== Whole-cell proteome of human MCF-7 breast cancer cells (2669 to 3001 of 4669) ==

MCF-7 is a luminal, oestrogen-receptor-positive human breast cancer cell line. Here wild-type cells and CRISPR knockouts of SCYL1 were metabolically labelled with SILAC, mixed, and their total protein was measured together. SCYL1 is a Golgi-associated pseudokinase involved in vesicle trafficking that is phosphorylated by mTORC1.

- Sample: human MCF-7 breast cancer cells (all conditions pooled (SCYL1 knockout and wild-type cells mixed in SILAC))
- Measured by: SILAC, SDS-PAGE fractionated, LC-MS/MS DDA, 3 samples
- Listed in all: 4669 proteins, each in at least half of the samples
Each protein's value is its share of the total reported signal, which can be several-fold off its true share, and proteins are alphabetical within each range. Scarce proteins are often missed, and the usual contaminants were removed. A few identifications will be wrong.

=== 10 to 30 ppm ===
AAAS (Aladin); AARS2 (Alanine--tRNA ligase, mitochondrial); ABR (Active breakpoint cluster region-related protein); ACADS (Short-chain specific acyl-CoA dehydrogenase, mitochondrial); ACP2 (Lysosomal acid phosphatase); ACSS3 (Acyl-CoA synthetase short-chain family member 3, mitochondrial); ACY1 (Aminoacylase-1); ACYP1 (Acylphosphatase-1); ADGRG1 (Adhesion G-protein coupled receptor G1); AGA (N(4)-(beta-N-acetylglucosaminyl)-L-asparaginase); AGFG1 (Arf-GAP domain and FG repeat-containing protein 1); AHNAK2 (Protein AHNAK2); AKR1C2/AKR1C1/AKR1C3 (Aldo-keto reductase family 1 member C2); ALG13 (UDP-N-acetylglucosamine transferase subunit ALG13); ALG2 (Alpha-1,3/1,6-mannosyltransferase ALG2).
ALG5 (Dolichyl-phosphate beta-glucosyltransferase); ANAPC7 (Anaphase-promoting complex subunit 7); ANKHD1 (Ankyrin repeat and KH domain-containing protein 1); ANKRD52 (Serine/threonine-protein phosphatase 6 regulatory ankyrin repeat subunit C); AP1G2 (AP-1 complex subunit gamma-like 2); APOO (MICOS complex subunit MIC26); ARHGAP35 (Rho GTPase-activating protein 35); ARHGEF1 (Rho guanine nucleotide exchange factor 1); ARID2 (AT-rich interactive domain-containing protein 2); ARMC10 (Armadillo repeat-containing protein 10); ASF1B (Histone chaperone ASF1B); ATAD1 (Outer mitochondrial transmembrane helix translocase); ATP6V0A1 (V-type proton ATPase 116 kDa subunit a 1); ATP6V1H (V-type proton ATPase subunit H); AVL9 (Late secretory pathway protein AVL9 homolog).
BCL9L (B-cell CLL/lymphoma 9-like protein); BORCS7 (BLOC-1-related complex subunit 7); BRCC3 (Lys-63-specific deubiquitinase BRCC36); BSCL2 (Seipin); C12orf57 (Protein C10); C8orf33 (UPF0488 protein C8orf33); CCDC22 (Coiled-coil domain-containing protein 22); CCDC86 (Coiled-coil domain-containing protein 86); CCNK (Cyclin-K); CD81 (CD81 antigen); CDC42BPG (Serine/threonine-protein kinase MRCK gamma); CDC42SE2 (CDC42 small effector protein 2); CDH3 (Cadherin-3); CDK12 (Cyclin-dependent kinase 12); CDK13 (Cyclin-dependent kinase 13).
CDK2AP1 (Cyclin-dependent kinase 2-associated protein 1); CENPX (Centromere protein X); CERS6 (Ceramide synthase 6); CHDH (Choline dehydrogenase, mitochondrial); CHMP3 (Charged multivesicular body protein 3); CHMP4B (Charged multivesicular body protein 4b); CHTF18 (Chromosome transmission fidelity protein 18 homolog); CIAO2A (Cytosolic iron-sulfur assembly component 2A); CIP2A (Protein CIP2A); CISD3 (CDGSH iron-sulfur domain-containing protein 3, mitochondrial); CLCC1 (Chloride channel CLIC-like protein 1); CLN3 (Battenin); COA4 (Cytochrome c oxidase assembly factor 4 homolog, mitochondrial); COG3 (Conserved oligomeric Golgi complex subunit 3); COG4 (Conserved oligomeric Golgi complex subunit 4).
COG5 (Conserved oligomeric Golgi complex subunit 5); COMMD2 (COMM domain-containing protein 2); COMMD6 (COMM domain-containing protein 6); COQ7 (NADPH-dependent 3-demethoxyubiquinone 3-hydroxylase, mitochondrial); CORO7 (Coronin-7); CPSF3 (Cleavage and polyadenylation specificity factor subunit 3); CREG1 (Protein CREG1); CRKL (Crk-like protein); CTSB (Cathepsin B); CUL7 (Cullin-7); DAZAP1 (DAZ-associated protein 1); DBT (Lipoamide acyltransferase component of branched-chain alpha-keto acid dehydrogenase complex, mitochondrial); DCK (Deoxycytidine kinase); DCPS (m7GpppX diphosphatase); DCTD (Deoxycytidylate deaminase).
DDAH2 (Putative hydrolase DDAH2); DDX28 (Probable ATP-dependent RNA helicase DDX28); DDX47 (Probable ATP-dependent RNA helicase DDX47); DECR2 (Peroxisomal 2,4-dienoyl-CoA reductase [(3E)-enoyl-CoA-producing]); DHODH (Dihydroorotate dehydrogenase (quinone), mitochondrial); DHX16 (Pre-mRNA-splicing factor ATP-dependent RNA helicase DHX16); DHX40 (Probable ATP-dependent RNA helicase DHX40); DHX57 (Putative ATP-dependent RNA helicase DHX57); DMXL2 (DmX-like protein 2); DNAJA4 (DnaJ homolog subfamily A member 4); DNAJC11 (DnaJ homolog subfamily C member 11); DNAJC5 (DnaJ homolog subfamily C member 5); DNASE2 (Deoxyribonuclease-2-alpha); DOLPP1 (Dolichyldiphosphatase 1); DRAP1 (Dr1-associated corepressor).
ECHDC1 (Ethylmalonyl-CoA decarboxylase); EDEM3 (ER degradation-enhancing alpha-mannosidase-like protein 3); EFCAB5 (EF-hand calcium-binding domain-containing protein 5); EIF2D (Eukaryotic translation initiation factor 2D); EIF4E2 (Eukaryotic translation initiation factor 4E type 2); ELOVL7 (Very long chain fatty acid elongase 7); ENDOG (Endonuclease G, mitochondrial); EPM2AIP1 (EPM2A-interacting protein 1); ESRP2 (Epithelial splicing regulatory protein 2); ETFDH (Electron transfer flavoprotein-ubiquinone oxidoreductase, mitochondrial); EXOC5 (Exocyst complex component 5); EXOC8 (Exocyst complex component 8); EXOSC1 (Exosome complex component CSL4); FADD (FAS-associated death domain protein); FADS1 (Acyl-CoA (8-3)-desaturase).
FAM114A1 (Protein NOXP20); FAM177A1 (Protein FAM177A1); FAM241B (Protein FAM241B); FAM50A (Protein FAM50A); FASTKD2 (FAST kinase domain-containing protein 2, mitochondrial); FAT1 (Protocadherin Fat 1); FBXO22 (F-box only protein 22); FERMT2 (Fermitin family homolog 2); FHL2 (Four and a half LIM domains protein 2); FIP1L1 (Pre-mRNA 3'-end-processing factor FIP1); FUT8 (Alpha-(1,6)-fucosyltransferase); FXR2 (RNA-binding protein FXR2); GATD1 (Glutamine amidotransferase-like class 1 domain-containing protein 1); GCA (Grancalcin); GDPD3 (Lysophospholipase D GDPD3).
GGA1 (ADP-ribosylation factor-binding protein GGA1); GM2A (Ganglioside GM2 activator); GNAI2 (Guanine nucleotide-binding protein G(i) subunit alpha-2); GNL1 (Guanine nucleotide-binding protein-like 1); GNL2 (Nucleolar GTP-binding protein 2); GSKIP (GSK3B-interacting protein); GTF2F1 (General transcription factor IIF subunit 1); H2BC21/H2BC3/H2BC17/… (Histone H2B type 2-E); HERC1 (Probable E3 ubiquitin-protein ligase HERC1); HLA-A (HLA class I histocompatibility antigen, A alpha chain); HNRNPH2 (Heterogeneous nuclear ribonucleoprotein H2); HNRNPH3 (Heterogeneous nuclear ribonucleoprotein H3); HRAS (GTPase HRas); HSPA13 (Heat shock 70 kDa protein 13); INTS6 (Integrator complex subunit 6).
IRF2BP2 (Interferon regulatory factor 2-binding protein 2); IWS1 (Protein IWS1 homolog); JAK1 (Tyrosine-protein kinase JAK1); KIDINS220 (Kinase D-interacting substrate of 220 kDa); KIF2A (Kinesin-like protein KIF2A); KPNA1 (Importin subunit alpha-5); LAGE3 (EKC/KEOPS complex subunit LAGE3); LAMB2 (Laminin subunit beta-2); LANCL1 (Glutathione S-transferase LANCL1); LLGL1 (Lethal(2) giant larvae protein homolog 1); LRRC8E (Volume-regulated anion channel subunit LRRC8E); LSM5 (U6 snRNA-associated Sm-like protein LSm5); LTN1 (E3 ubiquitin-protein ligase listerin); M6PR (Cation-dependent mannose-6-phosphate receptor); MAN1A2 (Mannosyl-oligosaccharide 1,2-alpha-mannosidase IB).
MAP2K1 (Dual specificity mitogen-activated protein kinase kinase 1); MB (Myoglobin); MCAT (Malonyl-CoA-acyl carrier protein transacylase, mitochondrial); MED11 (Mediator of RNA polymerase II transcription subunit 11); MED14 (Mediator of RNA polymerase II transcription subunit 14); MED24 (Mediator of RNA polymerase II transcription subunit 24); MEPCE (7SK snRNA methylphosphate capping enzyme); METAP1 (Methionine aminopeptidase 1); METTL16 (RNA N(6)-adenosine-methyltransferase METTL16); MIEN1 (Migration and invasion enhancer 1); MOB4 (MOB-like protein phocein); MPV17L2 (Mpv17-like protein 2); MRGBP (MRG/MORF4L-binding protein); MRPL20 (Large ribosomal subunit protein bL20m); MRPL52 (Large ribosomal subunit protein mL52).
MRPS18B (Small ribosomal subunit protein mS40); MSI2 (RNA-binding protein Musashi homolog 2); MT-ND1 (NADH-ubiquinone oxidoreductase chain 1); MT-ND2 (NADH-ubiquinone oxidoreductase chain 2); MTARC1 (Mitochondrial amidoxime-reducing component 1); MTHFS (5-formyltetrahydrofolate cyclo-ligase); MTIF2 (Translation initiation factor IF-2, mitochondrial); MVK (Mevalonate kinase); MYO1D (Unconventional myosin-Id); NAA35 (N-alpha-acetyltransferase 35, NatC auxiliary subunit); NAGLU (Alpha-N-acetylglucosaminidase); NCBP2 (Nuclear cap-binding protein subunit 2); NCDN (Neurochondrin); NCEH1 (Neutral cholesterol ester hydrolase 1); NDRG1 (Protein NDRG1).
NDRG3 (Protein NDRG3); NDUFV3 (NADH dehydrogenase [ubiquinone] flavoprotein 3, mitochondrial); NFS1 (Cysteine desulfurase); NHSL3 (NHS-like protein 3); NOB1 (RNA-binding protein NOB1); NPC2 (NPC intracellular cholesterol transporter 2); NUBP1 (Cytosolic Fe-S cluster assembly factor NUBP1); NUDCD3 (NudC domain-containing protein 3); NUP37 (Nucleoporin Nup37); NUP43 (Nucleoporin Nup43); NUP62 (Nuclear pore glycoprotein p62); NUP88 (Nuclear pore complex protein Nup88); OAS3 (2'-5'-oligoadenylate synthase 3); OSBPL10 (Oxysterol-binding protein-related protein 10); OSBPL9 (Oxysterol-binding protein-related protein 9).
OTUD6B (Deubiquitinase OTUD6B); PAF1 (RNA polymerase II-associated factor 1 homolog); PAQR4 (Progestin and adipoQ receptor family member 4); PCCA (Propionyl-CoA carboxylase alpha chain, mitochondrial); PCCB (Propionyl-CoA carboxylase beta chain, mitochondrial); PCF11 (Pre-mRNA cleavage complex 2 protein Pcf11); PCM1 (Pericentriolar material 1 protein); PDCL3 (Phosducin-like protein 3); PEX14 (Peroxisomal membrane protein PEX14); PI4KA (Phosphatidylinositol 4-kinase alpha); PIGS (GPI-anchor transamidase component PIGS); PIGT (GPI-anchor transamidase component PIGT); PITHD1 (PITH domain-containing protein 1); PITPNA (Phosphatidylinositol transfer protein alpha isoform); PKMYT1 (Membrane-associated tyrosine- and threonine-specific cdc2-inhibitory kinase).
PKN2 (Serine/threonine-protein kinase N2); PLK1 (Serine/threonine-protein kinase PLK1); PLRG1 (Pleiotropic regulator 1); POLD2 (DNA polymerase delta subunit 2); PPAN (Suppressor of SWI4 1 homolog); PPP1R14B (Protein phosphatase 1 regulatory subunit 14B); PPP1R3D (Protein phosphatase 1 regulatory subunit 3D); PPP2R1B (Serine/threonine-protein phosphatase 2A 65 kDa regulatory subunit A beta isoform); PPP2R5E (Serine/threonine-protein phosphatase 2A 56 kDa regulatory subunit epsilon isoform); PPP4R2 (Serine/threonine-protein phosphatase 4 regulatory subunit 2); PQBP1 (Polyglutamine-binding protein 1); PRAF2 (PRA1 family protein 2); PRCP (Lysosomal Pro-X carboxypeptidase); PRMT6 (Protein arginine N-methyltransferase 6); PRPSAP1 (Phosphoribosyl pyrophosphate synthase-associated protein 1).
PRRC1 (Protein PRRC1); PRRC2B (Protein PRRC2B); PTPN6 (Tyrosine-protein phosphatase non-receptor type 6); PUDP (Pseudouridine-5'-phosphatase); PUM3 (Pumilio homolog 3); PURA (Transcriptional activator protein Pur-alpha); PURB (Transcriptional regulator protein Pur-beta); PYGL (Glycogen phosphorylase, liver form); QDPR (Dihydropteridine reductase); QNG1 (Queuosine 5'-phosphate N-glycosylase/hydrolase); RABAC1 (Prenylated Rab acceptor protein 1); RACGAP1 (Rac GTPase-activating protein 1); RAD23A (UV excision repair protein RAD23 homolog A); RALGAPB (Ral GTPase-activating protein subunit beta); RBMX (RNA-binding motif protein, X chromosome).
RCC1L (RCC1-like G exchanging factor-like protein); RFK (Riboflavin kinase); RFT1 (Man(5)GlcNAc(2)-PP-dolichol translocation protein RFT1); RGS10 (Regulator of G-protein signaling 10); RIC8A (Chaperone Ric-8A); RIOX1 (Ribosomal oxygenase 1); RIOX2 (Ribosomal oxygenase 2); RNASEH2C (Ribonuclease H2 subunit C); RPA2 (Replication protein A 32 kDa subunit); RPP25L (Ribonuclease P protein subunit p25-like protein); RPRD1B (Regulation of nuclear pre-mRNA domain-containing protein 1B); RTN2 (Reticulon-2); SAMHD1 (Deoxynucleoside triphosphate triphosphohydrolase SAMHD1); SARS2 (Serine--tRNA ligase, mitochondrial); SCOC (Short coiled-coil protein).
SCPEP1 (Retinoid-inducible serine carboxypeptidase); SDC4 (Syndecan-4); SDF2 (Stromal cell-derived factor 2); SEPHS2 (Selenide, water dikinase 2); SERPINB1 (Leukocyte elastase inhibitor); SF3A2 (Splicing factor 3A subunit 2); SF3B4 (Splicing factor 3B subunit 4); SLC25A12 (Electrogenic aspartate/glutamate antiporter SLC25A12, mitochondrial); SLC25A25/SLC25A23 (Mitochondrial adenyl nucleotide antiporter SLC25A25); SLC27A4 (Long-chain fatty acid transport protein 4); SLC29A1 (Equilibrative nucleoside transporter 1); SLC38A1 (Sodium-coupled neutral amino acid symporter 1); SLC38A2 (Sodium-coupled neutral amino acid symporter 2); SLC4A2 (Anion exchange protein 2); SMIM20 (Small integral membrane protein 20).
SPC24 (Kinetochore protein Spc24); SSRP1 (FACT complex subunit SSRP1); STAM (Signal transducing adapter molecule 1); STAMBP (STAM-binding protein); STRIP1/STRIP2 (Striatin-interacting protein 1); STX12 (Syntaxin-12); STX6 (Syntaxin-6); SULT1A4/SULT1A3 (Sulfotransferase 1A4); SUPV3L1 (ATP-dependent RNA helicase SUPV3L1, mitochondrial); SURF1 (Surfeit locus protein 1); SZRD1 (SUZ RNA-binding domain-containing); TAP2 (Antigen peptide transporter 2); TBC1D1 (TBC1 domain family member 1); TBC1D10B (TBC1 domain family member 10B); TBC1D15 (TBC1 domain family member 15).
TBC1D30 (TBC1 domain family member 30); TBCC (Tubulin-specific chaperone C); TBL1XR1 (F-box-like/WD repeat-containing protein TBL1XR1); TEX10 (Testis-expressed protein 10); THUMPD1 (THUMP domain-containing protein 1); TIMELESS (Protein timeless homolog); TIMM17B (Mitochondrial import inner membrane translocase subunit Tim17-B); TIMMDC1 (Complex I assembly factor TIMMDC1, mitochondrial); TJP1 (Tight junction protein 1); TLCD1 (TLC domain-containing protein 1); TM7SF2 (Delta(14)-sterol reductase TM7SF2); TMEM141 (Transmembrane protein 141); TMEM87A (Transmembrane protein 87A); TMF1 (TATA element modulatory factor); TMLHE (Trimethyllysine dioxygenase, mitochondrial).
TNK1 (Non-receptor tyrosine-protein kinase TNK1); TOLLIP (Toll-interacting protein); TRAPPC6B (Trafficking protein particle complex subunit 6B); TRIM16/TRIM16L (Tripartite motif-containing protein 16); TRPM4 (Transient receptor potential cation channel subfamily M member 4); TRUB1 (Pseudouridylate synthase TRUB1); TSEN15 (tRNA-splicing endonuclease subunit Sen15); TSEN34 (tRNA-splicing endonuclease subunit Sen34); TSPO (Translocator protein); TWF2 (Twinfilin-2); TXLNA (Alpha-taxilin); TXNRD2 (Thioredoxin reductase 2, mitochondrial); UAP1L1 (UDP-N-acetylhexosamine pyrophosphorylase-like protein 1); UBE2D2 (Ubiquitin-conjugating enzyme E2 D2); UBE2E2/UBE2E3 (Ubiquitin-conjugating enzyme E2 E2).
UBE2R2 (Ubiquitin-conjugating enzyme E2 R2); UNC119B (Protein unc-119 homolog B); USP11 (Ubiquitin carboxyl-terminal hydrolase 11); VANGL1 (Vang-like protein 1); VCPIP1 (Deubiquitinating protein VCPIP1); VPS11 (Vacuolar protein sorting-associated protein 11 homolog); VPS13C (Intermembrane lipid transfer protein VPS13C); VPS16 (Vacuolar protein sorting-associated protein 16 homolog); VPS18 (Vacuolar protein sorting-associated protein 18 homolog); VPS35L (VPS35 endosomal protein-sorting factor-like); VPS51 (Vacuolar protein sorting-associated protein 51 homolog); XPO4 (Exportin-4); XRN1 (5'-3' exoribonuclease 1); YIPF5 (Protein YIPF5); ZFHX2 (Zinc finger homeobox protein 2).
ZMYM2 (Zinc finger MYM-type protein 2); ZNF593 (Zinc finger protein 593); ZNF638 (Zinc finger protein 638).